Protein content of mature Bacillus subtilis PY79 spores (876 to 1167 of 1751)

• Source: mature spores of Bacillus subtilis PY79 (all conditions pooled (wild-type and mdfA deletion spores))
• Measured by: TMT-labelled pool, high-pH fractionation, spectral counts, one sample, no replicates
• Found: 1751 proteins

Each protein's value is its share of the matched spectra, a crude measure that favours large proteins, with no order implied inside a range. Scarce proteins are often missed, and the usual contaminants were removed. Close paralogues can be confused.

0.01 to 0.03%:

| Gene | Name |
| --- | --- |
| A0A0D1L201 | Short chain dehydrogenase |
| A0A8I1WLE2 | NUDIX hydrolase |
| argD | Acetylornithine aminotransferase |
| argG | Argininosuccinate synthase |
| aroE | Shikimate dehydrogenase |
| asiMA | Anti-sigma factor |
| atpB | ATP synthase subunit a |
| atpH | F0F1 ATP synthase subunit delta |
| azoR | FMN dependent NADH:quinone oxidoreductase |
| B4122_0073 | dUTP diphosphatase |
| B4122_0080 | Uncharacterized protein |
| B4122_0146 | biotin carboxylase |
| B4122_0148 | Isovaleryl-CoA dehydrogenase |
| B4122_0298 | Alpha/beta hydrolase |
| B4122_0396 | Polymer-forming cytoskeletal protein |
| B4122_0489 | Enoyl-CoA hydratase |
| B4122_0511 | Catalase |
| B4122_0534 | Peptidase M48 family |
| B4122_0855 | Anti-sigma factor antagonist |
| B4122_0922 | Allophanate hydrolase 2 subunit 1 / Allophanate hydrolase 2 subunit 2 |
| B4122_1028 | Nucleotidyltransferase domain-containing protein |
| B4122_1336 | Cyclic-di-AMP phosphodiesterase |
| B4122_1590 | NLP/P60 family protein |
| B4122_1620 | histidine kinase |
| B4122_1654 | Aliphatic amidase amiE |
| B4122_1880 | Pseudouridine synthase |
| B4122_1934 | DUF2584 domain-containing protein |
| B4122_2096 | PTS system glucose-specific IIA component |
| B4122_2102 | Small acid-soluble spore protein |
| B4122_2159 | Uncharacterized protein |
| B4122_2348 | Rhodanese-like domain protein |
| B4122_2352 | Superfamily II DNA/RNA helicases SNF2 family |
| B4122_2355 | HTH-type transcriptional regulator SinR |
| B4122_2998 | tRNA-dihydrouridine synthase |
| B4122_3060 | PH domain-containing protein |
| B4122_3103 | Na+/H+ antiporter |
| B4122_3195 | Uncharacterized protein yurS |
| B4122_3226 | 5'-nucleotidase family protein in cluster with NagD-like phosphatase |
| B4122_3236 | Spore coat protein S |
| B4122_3356 | histidine kinase |
| B4122_3522 | non-reducing end alpha-L-arabinofuranosidase |
| B4122_3537 | RNA methyltransferase |
| B4122_3565 | Phosphoserine phosphatase |
| B4122_3956 | Preprotein translocase subunit YajC |
| B4122_4023 | Transcriptional regulator TrmB family |
| B4122_4537 | Alcohol dehydrogenase GbsB (Type III) essential for the utilization of choline |
| B4122_4539 | DinB-like domain-containing protein |
| B4122_4542 | N-acetyltransferase domain-containing protein |
| B4122_4593 | LysM domain-containing protein |
| B4122_4802 | Ribose ABC transport system periplasmic ribose-binding protein RbsB |
| B4122_4890 | L-glutamate gamma-semialdehyde dehydrogenase |
| B4122_4903 | CDP-glycerol glycerophosphotransferase family protein |
| B4122_4925 | Bacterial luciferase family protein |
| bglA | 6-phospho-beta-glucosidase BglA |
| bshA | N-acetyl-alpha-D-glucosaminyl L-malate synthase BshA |
| cgeE | Spore maturation N-acetyltransferase CgeE |
| cheY | Chemotaxis protein CheY |
| coaBC | Bifunctional phosphopantothenoylcysteine decarboxylase/phosphopantothenate--cysteine ligase CoaBC |
| coaE | Dephospho-CoA kinase |
| comEB | ComE operon protein 2 |
| comER | Late competence protein ComER |
| cotS | Spore coat protein CotS |
| crh | Catabolite repression HPr-like protein Crh |
| csbB | Glycosyl transferase |
| cspC | Cold shock protein CspA |
| cssS | histidine kinase |
| cwlD | Germination-specific N-acetylmuramoyl-L-alanine amidase cell wall hydrolase CwlD |
| cydD | ABC membrane transporter ATP-binding protein |
| cysK | Cysteine synthase |
| dapF | Diaminopimelate epimerase |
| darA | Cyclic di-AMP receptor DarA |
| dck | Deoxyadenosine/deoxycytidine kinase |
| dpaA | Dipicolinate synthase subunit A |
| dppD | Dipeptide ABC transporter ATP-binding protein |
| dppE | Dipeptide ABC transporter substrate-binding protein DppE |
| dxs | 1-deoxy-D-xylulose-5-phosphate synthase |
| ecfAB | Energy-coupling factor transporter ATP-binding protein EcfA2 |
| ecsA | ABC transporter ATP-binding protein EcsA |
| ecsB | ABC transporter permease EcsB |
| ephM | Epoxide hydrolase EphM |
| fabZ | 3-hydroxyacyl-[acyl-carrier-protein] dehydratase FabZ |
| fakBA | DegV family protein |
| fliW | Flagellar assembly factor FliW |
| floT | Flotillin lipid rafts scaffold protein FloT |
| folP | Dihydropteroate synthase |
| ftsE | Cell division ATP-binding protein FtsE |
| galT | UDP-glucose--hexose-1-phosphate uridylyltransferase |
| gerKA | Spore germination protein GerKA |
| glgP | Glycogen phosphorylase GlgP |
| glvA | Maltose-6'-phosphate glucosidase |
| gntK | Gluconokinase |
| hemE | Uroporphyrinogen decarboxylase |
| hisB | Imidazoleglycerol-phosphate dehydratase |
| hisC | Histidinol-phosphate aminotransferase |
| hisF | Imidazole glycerol phosphate synthase subunit HisF |
| hisG | ATP phosphoribosyltransferase |
| hmoB | Heme-degrading oxygenase HmoB |
| hprK | HPr kinase/phosphorylase |
| I0B4C5 | Protein RecA |
| ilvB | Acetolactate synthase |
| iolB | 5-deoxy-glucuronate isomerase |
| iolC | 5-dehydro-2-deoxygluconokinase |
| iolG | Inositol 2-dehydrogenase/D-chiro-inositol 3-dehydrogenase |
| iolR | Myo-inositol utilization transcriptional regulator IolR |
| ipi | Uncharacterized protein |
| ispH | 4-hydroxy-3-methylbut-2-enyl diphosphate reductase |
| J5227_01025 | MBL fold metallo-hydrolase |
| J5227_01125 | Phosphate-binding protein |
| J5227_01440 | Methyltransferase domain-containing protein |
| J5227_01565 | Cupin domain-containing protein |
| J5227_03025 | Glycolate oxidase iron-sulfur subunit |
| J5227_03360 | Class I SAM-dependent methyltransferase |
| J5227_04220 | TetR family transcriptional regulator |
| J5227_06670 | Spore coat protein |
| J5227_09270 | Glutathione peroxidase |
| J5227_10550 | YitT family protein |
| J5227_11135 | DNA ligase (ATP) |
| J5227_11150 | DedA family protein |
| J5227_13730 | Flavin reductase family protein |
| J5227_15365 | Glycosyl transferase family 1 |
| J5227_15545 | Aspartate aminotransferase family protein |
| J5227_16325 | Pectate lyase |
| J5227_16375 | ABC-F family ATP-binding cassette domain-containing protein |
| J5227_20440 | Transporter substrate-binding domain-containing protein |
| J5227_20810 | Insulinase family protein |
| J5227_21330 | Iron-siderophore ABC transporter substrate-binding protein |
| J5227_22630 | DUF1541 domain-containing protein |
| kapD | 3'-5' exonuclease KapD |
| kbfO | Potassium channel protein KbfO |
| kefQ | Monovalent cation:proton antiporter family protein |
| lcfA | Long-chain-fatty-acid--CoA ligase LcfA |
| leuC | 3-isopropylmalate dehydratase large subunit |
| lutC | Lactate utilization protein C |
| luxS | S-ribosylhomocysteine lyase |
| metA | Probable acyltransferase |
| metN | Methionine ABC transporter ATP-binding protein MetN |
| mgfK | Gluconeogenesis morphogenetic factor |
| mgsA | Methylglyoxal synthase |
| mgtE | Magnesium transporter MgtE |
| mhqR | MarR family transcriptional regulator |
| mntB | Manganese ABC transporter ATP-binding protein MntB |
| mntR | HTH-type transcriptional regulator MntR |
| moeA | Molybdopterin molybdenumtransferase |
| mphK | Macrolide 2'-phosphotransferase MphK |
| mprF | Phosphatidylglycerol lysyltransferase |
| mreC | Cell shape-determining protein MreC |
| mrgA | Metalloregulation DNA-binding stress protein |
| msrA | Peptide methionine sulfoxide reductase MsrA |
| msrC | GAF domain-containing protein |
| mtnD | Acireductone dioxygenase |
| mtnW | 2,3-diketo-5-methylthiopentyl-1-phosphate enolase |
| niaR | Transcription repressor NadR |
| noc | Nucleoid occlusion protein |
| nrdR | Transcriptional repressor NrdR |
| nucF | Acid sugar phosphatase |
| ogt | Methylated-DNA--protein-cysteine methyltransferase |
| oppB | Oligopeptide ABC transporter permease OppB |
| opuAB | Glycine betaine ABC transport system permease protein OpuAB |
| P5658_07340 | Lipoprotein YvcA |
| P5658_13910 | Uncharacterized protein |
| P5658_23430 | Uncharacterized protein |
| pbpD | Transglycosylase domain-containing protein |
| pcrB | Heptaprenylglyceryl phosphate synthase |
| pksG | Polyketide synthase G |
| pksJ | Polyketide synthase J |
| pksL | Polyketide synthase L |
| pncA | Cysteine hydrolase |
| ppaX | Pyrophosphatase PpaX |
| pps | Rifampicin phosphotransferase |
| psdR | Two-component system response regulator PsdR |
| purK | N5-carboxyaminoimidazole ribonucleotide synthase |
| purM | Phosphoribosylformylglycinamidine cyclo-ligase |
| purU | Formyltetrahydrofolate deformylase |
| pyrAA | Carbamoyl phosphate synthase small chain |
| pyrE | Orotate phosphoribosyltransferase |
| pyrF | Orotidine 5'-phosphate decarboxylase |
| qcrA | Menaquinol:cytochrome c reductase iron-sulfur subunit |
| qcrB | Menaquinol-cytochrome c reductase cytochrome b subunit |
| QL281_01205 | Nucleoside-diphosphate sugar epimerase/dehydratase |
| rapC | Response regulator aspartate phosphatase RapC |
| rbfA | Ribosome-binding factor A |
| recF | DNA replication and repair protein RecF |
| resB | Protein ResB |
| rhaEW | Bifunctional aldolase/short-chain dehydrogenase |
| ribT | Acetyltransferase |
| rlmG | Class I SAM-dependent methyltransferase |
| rnz | Ribonuclease Z |
| rpe | Ribulose-phosphate 3-epimerase |
| rpmB | Large ribosomal subunit protein bL28 |
| rpsO | Small ribosomal subunit protein uS15 |
| rpsR | Small ribosomal subunit protein bS18 |
| rpsU | Small ribosomal subunit protein bS21 |
| rsmI | Ribosomal RNA small subunit methyltransferase I |
| rulQ | YlxQ family RNA-binding protein |
| rulR | Glucose-induced regulator RulR |
| ruvB | Holliday junction branch migration complex subunit RuvB |
| ruvX | Putative pre-16S rRNA nuclease |
| SC09_Contig17orf00055 | XRE family transcriptional regulator |
| SC09_Contig17orf00663 | YtzH-like protein |
| SC09_Contig19orf00361 | Cell wall-associated protease |
| SC09_Contig19orf00511 | Acetyltransferase |
| SC09_Contig19orf00988 | Pyruvate carboxylase |
| SC09_Contig19orf01001 | Uncharacterized protein |
| SC09_Contig25orf00011 | Nucleoside triphosphate/diphosphate phosphatase |
| SC09_Contig25orf00208 | ABC transporter domain-containing protein |
| SC09_Contig25orf00415 | Carbohydrate kinase PfkB domain-containing protein |
| SC09_contig4orf00328 | Carboxymuconolactone decarboxylase-like domain-containing protein |
| SC09_contig4orf00622 | L-aspartate/L-glutamate permease |
| SC09_contig4orf01355 | Cobalamin-independent methionine synthase MetE C-terminal/archaeal domain-containing protein |
| secY | Protein translocase subunit SecY |
| skfC | Sporulation killing factor biosynthesis protein SkfC |
| speD | S-adenosylmethionine decarboxylase proenzyme |
| spoIIAB | Anti-sigma F factor |
| spoIIIJ | Membrane protein insertase YidC |
| spoVV | Dipicolinic acid transporter SpoVV |
| srfAA | Surfactin non-ribosomal peptide synthetase SrfAA |
| srfAD | Surfactin biosynthesis thioesterase SrfAD |
| sspI | Small, acid-soluble spore protein I |
| sspO | Small, acid-soluble spore protein O |
| tagV | Cell envelope-associated transcriptional attenuator LytR-CpsA-Psr subfamily F2 |
| tcyB | Cystine ABC transporter permease TcyB |
| tcyC | Cystine ABC transporter ATP-binding protein TcyC |
| tdh | L-threonine 3-dehydrogenase |
| thiE | Thiamine-phosphate synthase |
| thpR | RNA 2',3'-cyclic phosphodiesterase |
| thrB | Homoserine kinase |
| trmD | tRNA (Guanosine(37)-N1)-methyltransferase TrmD |
| trmNF | Methyltransferase |
| truA | tRNA pseudouridine synthase A |
| tsaB | tRNA (Adenosine(37)-N6)-threonylcarbamoyltransferase complex dimerization subunit type 1 TsaB |
| tsaD | tRNA N6-adenosine threonylcarbamoyltransferase |
| tsaE | tRNA threonylcarbamoyladenosine biosynthesis protein TsaE |
| tuaF | Teichuronic acid biosynthesis protein TuaF |
| uglF | UDP-glucose 6-dehydrogenase |
| uppP | Undecaprenyl-diphosphatase |
| uvrC | UvrABC system protein C |
| vmlR | Ribosome protection protein VmlR |
| walK | histidine kinase |
| whiA | DNA-binding protein WhiA |
| xseA | Exodeoxyribonuclease 7 large subunit |
| yaaC | YaaC family protein |
| yabA | Replication initiation control protein YabA |
| ybcI | DUF2294 domain-containing protein |
| ybeY | Endoribonuclease YbeY |
| yceC | TerD family protein |
| ydbM | Acyl-CoA dehydrogenase family protein |
| ydbP | Thioredoxin |
| ydfO | Ring-cleaving dioxygenase |
| ydhE | Glycosyltransferase |
| yetH | VOC family protein |
| ygaD | ABC transporter ATP-binding protein |
| yhbY | RNA-binding protein |
| yheA | UPF0342 protein B4122_0482 |
| yitV | Hydrolase |
| yitW | Metal-sulfur cluster assembly factor |
| ykjA | DUF421 domain-containing protein |
| ykoN | Glycosyltransferase |
| ykuV | Thiol-disulfide oxidoreductase YkuV |
| ylmA | ABC transporter ATP-binding protein |
| yloC | YicC/YloC family endoribonuclease |
| yloU | Asp23/Gls24 family envelope stress response protein |
| ymaD | OsmC family protein |
| ymaH | Hfq homologue |
| ymfC | GntR family transcriptional regulator |
| yneR | HesB/YadR/YfhF family protein |
| yodE | Ring-cleaving dioxygenase |
| yojF | YojF family protein |
| yojN | MoxR family ATPase |
| yozO | PH domain-containing protein |
| yqfQ | YqfQ family protein |
| yrrN | Hydrolase |
| yrzB | UPF0473 protein B4122_3993 |
| yrzQ | YrzQ family protein |
| ysmA | Acyl-CoA thioesterase |
| ysmB | MarR family transcriptional regulator |
| ythA | Cytochrome d ubiquinol oxidase subunit I |
| ytkD | 8-oxo-dGTPase Bsu YtkD / 8-oxo-GTPase Bsu YtkD |
| ytkK | 3-ketoacyl-ACP reductase |
| yukJ | DUF2278 family protein |
| yutD | YutD family protein |
| yvaM | Alpha/beta hydrolase |
| yvbT | LLM class flavin-dependent oxidoreductase |
| yvcI | 8-oxo-dGTP diphosphatase |
| yvnB | Metallophosphoesterase |
| ywdI | YwdI family protein |
| ywfL | Octanoyl-[GcvH]:protein N-octanoyltransferase |
| ywhD | YwhD family protein |
| ywlG | UPF0340 protein J5227_13240 |
| ywnC | DUF5362 family protein |
| ywsA | DUF3892 domain-containing protein |
| yxeM | ABC transporter binding lipoprotein |
| yxiE | Universal stress protein |